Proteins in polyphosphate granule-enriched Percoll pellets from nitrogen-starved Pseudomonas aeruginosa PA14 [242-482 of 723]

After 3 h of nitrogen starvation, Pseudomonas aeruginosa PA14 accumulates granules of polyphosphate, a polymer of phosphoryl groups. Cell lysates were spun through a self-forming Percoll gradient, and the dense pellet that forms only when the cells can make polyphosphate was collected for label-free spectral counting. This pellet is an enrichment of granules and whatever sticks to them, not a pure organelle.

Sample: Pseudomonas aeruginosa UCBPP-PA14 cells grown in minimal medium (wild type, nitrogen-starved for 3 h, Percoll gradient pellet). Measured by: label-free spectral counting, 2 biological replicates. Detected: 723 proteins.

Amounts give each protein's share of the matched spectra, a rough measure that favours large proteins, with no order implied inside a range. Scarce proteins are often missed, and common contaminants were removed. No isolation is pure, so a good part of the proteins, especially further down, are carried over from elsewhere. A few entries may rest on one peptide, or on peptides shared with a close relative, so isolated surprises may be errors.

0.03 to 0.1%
* accA – Acetyl-coenzyme A carboxylase carboxyl transferase subunit alpha
* accC – Biotin carboxylase
* accD – Acetyl-coenzyme A carboxylase carboxyl transferase subunit beta
* acnA – Aconitate hydratase
* acpP – Acyl carrier protein
* adk – Adenylate kinase
* alaS – Alanine--tRNA ligase
* algR – Alginate biosynthesis regulatory protein AlgR
* amtB – Ammonium transporter
* anr – Transcriptional regulator Anr
* argB – Acetylglutamate kinase
* argG – Argininosuccinate synthase
* argJ – Arginine biosynthesis bifunctional protein ArgJ
* aroF-1 – Phospho-2-dehydro-3-deoxyheptonate aldolase
* atpB – ATP synthase subunit a
* atpC – ATP synthase epsilon chain
* bapA – Putative ATP-binding/permease fusion ABC transporter
* braG – High-affinity branched-chain amino acid transport ATP-binding protein
* clpX – ATP-dependent Clp protease ATP-binding subunit ClpX
* cobW – Putative cobalamin biosynthesis protein cobW
* comL – Outer membrane protein assembly factor BamD
* cysD – Sulfate adenylyltransferase subunit 2
* czrR – Putative DNA-binding heavy metal response regulator
* dapC – Succinyldiaminopimelate transaminase
* dapD – 2,3,4,5-tetrahydropyridine-2,6-dicarboxylate N-succinyltransferase
* def – Peptide deformylase
* dnaB – Replicative DNA helicase
* dppC – Di/tripeptide transport system permease protein DppC
* dppD – Di/tripeptide transport ATP-binding protein DppD
* dxs – 1-deoxy-D-xylulose-5-phosphate synthase
* efp – Elongation factor P
* eno – Enolase
* eutB – Ethanolamine ammonia-lyase large subunit, EutB
* exsA – Transcriptional regulator ExsA
* fabB – 3-oxoacyl-[acyl-carrier-protein] synthase 1
* fabV – Enoyl-[acyl-carrier-protein] reductase [NADH]
* fda – Fructose-1,6-bisphosphate aldolase
* fimX – Uncharacterized protein
* fklB – Peptidyl-prolyl cis-trans isomerase
* flgE – Flagellar hook protein FlgE
* fliD – Flagellar hook-associated protein 2
* fliM – Flagellar motor switch protein FliM
* folE2 – GTP cyclohydrolase 1
* frr – Ribosome-recycling factor
* ftsH – ATP-dependent zinc metalloprotease FtsH
* fumA – Fumarate hydratase class I
* fur – Ferric uptake regulation protein
* gacA – Response regulator GacA
* gatA – Glutamyl-tRNA(Gln) amidotransferase subunit A
* gcdH – Glutaryl-CoA dehydrogenase
* glmM – Phosphoglucosamine mutase
* glnK – Nitrogen regulatory protein PII
* glnS – Glutamine--tRNA ligase
* gltB – Glutamate synthase large chain
* gltD – Glutamate synthase small chain
* gltL – Putative ATP-binding component of ABC transporter
* gltX – Glutamate--tRNA ligase
* glyS – Glycine--tRNA ligase beta subunit
* gpFI – Putative prophage major tail sheath protein
* gpFII – Putative phage tail tube protein
* gspE – Putative general secretory pathway related protein
* guaA – GMP synthase [glutamine-hydrolyzing]
* guaB – Inosine-5'-monophosphate dehydrogenase
* gyrA – DNA gyrase subunit A
* hemA – Glutamyl-tRNA reductase
* hflC – Protein HflC
* hflD – High frequency lysogenization protein HflD homolog
* hflK – Protein HflK
* hisC1 – Histidinol-phosphate aminotransferase
* hisS – Histidine--tRNA ligase
* hom – Homoserine dehydrogenase
* ilvC – Ketol-acid reductoisomerase (NADP(+))
* iscS – Cysteine desulfurase IscS
* ispB – Octylprenyl diphosphate synthase
* ispG – 4-hydroxy-3-methylbut-2-en-1-yl diphosphate synthase (flavodoxin)
* lasB – Elastase
* lasI – Acyl-homoserine-lactone synthase
* lasR – Transcriptional regulator LasR
* lptD – LPS-assembly protein LptD
* lpxB – Lipid-A-disaccharide synthase
* lysC – Aspartokinase
* maeA – NAD-dependent malic enzyme
* maeB – Malic enzyme
* metG – Methionine--tRNA ligase
* metK – S-adenosylmethionine synthase
* metR – Transcriptional regulator MetR
* mexA – RND multidrug efflux membrane fusion protein MexA
* mgtA – Mg(2+) transport ATPase, P-type 2
* mgtE – Magnesium transporter MgtE
* miaB – tRNA-2-methylthio-N(6)-dimethylallyladenosine synthase
* moeB – Molybdopterin biosynthesis MoeB protein
* mrp – Iron-sulfur cluster carrier protein
* msbA – Lipid A export ATP-binding/permease protein MsbA
* msrA – Peptide methionine sulfoxide reductase MsrA
* mucD – Periplasmic serine endoprotease DegP-like
* mutL – DNA mismatch repair protein MutL
* mutT – Putative pyrophosphohydrolase
* nqrC – Na(+)-translocating NADH-quinone reductase subunit C
* nrdB – Ribonucleoside-diphosphate reductase subunit beta
* nuoG – NADH-quinone oxidoreductase
* nusG – Transcription termination/antitermination protein NusG
* oadA – Putative transcarboxylase subunit
* oprD – Basic amino acid, basic peptide and imipenem outer membrane porin OprD
* oprD3 – Putative outer membrane protein
* orfH – UDP-N-acetyl-D-mannosaminuronate dehydrogenase
* PA14_00120 – Putative 2-OH-lauroyltransferase
* PA14_00820 – Gly-zipper_Omp domain-containing protein
* PA14_01670 – Putative ATP-binding component of ABC transporter
* PA14_01730 – PPK2 domain-containing protein
* PA14_02090 – Putative transcriptional regulator, TetR family
* PA14_04010 – Transcriptional regulator
* PA14_04140 – Putative oxidoreductase, FAD-binding
* PA14_04380 – Putative hydrolase
* PA14_05480 – Putative monoamine oxidase
* PA14_05970 – Retropepsin-like aspartic endopeptidase domain-containing protein
* PA14_06150 – PPM-type phosphatase domain-containing protein
* PA14_07660 – UPF0229 protein PA14_07660
* PA14_10380 – Uncharacterized protein
* PA14_10530 – Putative transcriptional regulator, GntR family
* PA14_11350 – Methyltransferase
* PA14_12780 – Probable two-component response regulator
* PA14_13170 – Probable metal transporting P-type ATPase
* PA14_13190 – PINc domain-containing protein
* PA14_16180 – Flotillin family protein
* PA14_16190 – AAA family ATPase
* PA14_16630 – Putative outer membrane protein, OmpA
* PA14_20980 – Putative short chain dehydrogenas
* PA14_21020 – Putative non-ribosomal peptide synthetase
* PA14_22270 – Possible recombinase
* PA14_24700 – DUF469 domain-containing protein
* PA14_25800 – Putative transcriptional regulator, TetR family
* PA14_25840 – Putative electron transfer flavoprotein-ubiquinone oxidoreductase
* PA14_26940 – CHAD domain-containing protein
* PA14_29130 – Putative ATPase, AAA family
* PA14_30990 – Transmembrane anchor protein
* PA14_31560 – Putative transcriptional regulator, LysR family
* PA14_34840 – Putative non-ribosomal peptide synthetase
* PA14_35760 – N-acetyltransferase domain-containing protein
* PA14_35790 – Putative homospermidine synthase
* PA14_35840 – Uncharacterized protein PA14_35840
* PA14_39610 – YcaO domain-containing protein
* PA14_40070 – Putative glutathione S-transferase
* PA14_41710 – Putative membrain protein
* PA14_41800 – Putative transcriptional regulator
* PA14_41970 – Macro domain-containing protein
* PA14_44780 – Putative transcriptional regulator
* PA14_45520 – Putative plasmid partitioning protein
* PA14_47120 – Carboxypeptidase regulatory-like domain-containing protein
* PA14_50020 – Peptidase C39 domain-containing protein
* PA14_50570 – Tetratricopeptide repeat protein
* PA14_51840 – Probable cold-shock protein
* PA14_53160 – DSBA domain-containing protein
* PA14_56590 – Putative universal stress protein
* PA14_57050 – Putative short chain dehydrogenase
* PA14_57570 – Ubiquinol-cytochrome c reductase iron-sulfur subunit
* PA14_61390 – Putative lipoprotein
* PA14_62230 – APH domain-containing protein
* PA14_62390 – Putative metal-binding protein
* PA14_63280 – Putative transcriptional regulator
* PA14_64000 – Putative translation initiation factor SUI1
* PA14_64270 – Putative branched-chain amino acid ABC transporter, periplasmic component
* PA14_64300 – Putative ATP-binding component of ABC transporter
* PA14_64310 – Putative ABC transport ATP-binding subunit
* PA14_64520 – Putative bacterioferritin
* PA14_66160 – Putative glycosyl transferase
* PA14_67030 – Putative amino acid ABC transporter, ATP-binding protein
* PA14_67540 – Methyltransf_25 domain-containing protein
* PA14_67975 – Putative outer membrane biogenesis protein
* PA14_68810 – Putative adenylate cyclase
* PA14_69700 – DUF484 family protein
* PA14_69720 – Putative hydrolase
* PA14_69980 – Putative transcriptional regulator
* PA14_70560 – Putative transcriptional regulator, LysR family
* pcm – Protein-L-isoaspartate O-methyltransferase
* pctA – Chemotactic transducer PctA
* pepN – Aminopeptidase N
* pgk – Phosphoglycerate kinase
* phaI – Putative poly(Hydroxyalcanoate) granule associated protein
* pheS – Phenylalanine--tRNA ligase alpha subunit
* phnC2 – Phosphonates import ATP-binding protein PhnC 2
* pilQ – Type 4 fimbrial biogenesis outer membrane protein PilQ
* pilR – Two-component response regulator PilR
* pilU – Twitching motility protein PilU
* plsB – Glycerol-3-phosphate acyltransferase
* popB – Translocator protein PopB
* potA – Spermidine/putrescine import ATP-binding protein PotA
* pqsB – PqsB
* pqsE – Quinolone signal response protein
* pqsL – Putative FAD-dependent monooxygenase
* proB – Glutamate 5-kinase
* proS – Proline--tRNA ligase
* prs – Ribose-phosphate pyrophosphokinase
* pscJ – Lipoprotein
* psfA – Putative glutathione S-transferase
* pstB – Phosphate import ATP-binding protein PstB
* purA – Adenylosuccinate synthetase
* purC – Phosphoribosylaminoimidazole-succinocarboxamide synthase
* purD – Phosphoribosylamine--glycine ligase
* purH – Bifunctional purine biosynthesis protein PurH
* purL – Phosphoribosylformylglycinamidine synthase
* pvcA – Pyoverdine biosynthesis protein PvcA
* pykA – Pyruvate kinase
* recG – ATP-dependent DNA helicase RecG
* rep – ATP-dependent DNA helicase Rep
* rnk – Nucleoside diphosphate kinase regulator
* rpmB – Large ribosomal subunit protein bL28
* rpmD – Large ribosomal subunit protein uL30
* rpmE – Large ribosomal subunit protein bL31
* rpoN – RNA polymerase sigma-54 factor
* rppH – RNA pyrophosphohydrolase
* rpsO – Small ribosomal subunit protein uS15
* rpsQ – Small ribosomal subunit protein uS17
* rpsR – Small ribosomal subunit protein bS18
* rpsT – Small ribosomal subunit protein bS20
* rsmI – Ribosomal RNA small subunit methyltransferase I
* rubB – Putative rubredoxin reductase
* ruvB – Holliday junction branch migration complex subunit RuvB
* secB – Protein-export protein SecB
* selB – Selenocysteine-specific elongation factor
* selD – Selenide, water dikinase
* serS – Serine--tRNA ligase
* smpB – SsrA-binding protein
* soj – Chromosome partitioning protein
* ssb – Single-stranded DNA-binding protein
* sun – Putative tRNA and rRNA cytosine-C5-methylases
* tolB – Tol-Pal system protein TolB
* tolQ – Tol-Pal system protein TolQ
* tpx – Thiol peroxidase
* trpS – Tryptophan--tRNA ligase
* ttcA – tRNA-cytidine(32) 2-sulfurtransferase
* ureG – Urease accessory protein UreG
* waaP – Lipopolysaccharide core heptose(I) kinase
* wapQ – Putative heptose kinase WapQ
* xcpR – General secretion pathway protein E
* yadG – Putative ABC transporter, ATP-binding protein
* yajC – Sec translocon accessory complex subunit YajC
* ybeJ – Putative binding protein component of ABC transporter
* yciK – Putative oxidoreductase, short-chain dehydrogenase/reductase family
* ydhD – Glutaredoxin
* ygiR – UPF0313 protein PA14_65080
* yhfP – Putative alcohol dehydrogenase, zinc-containing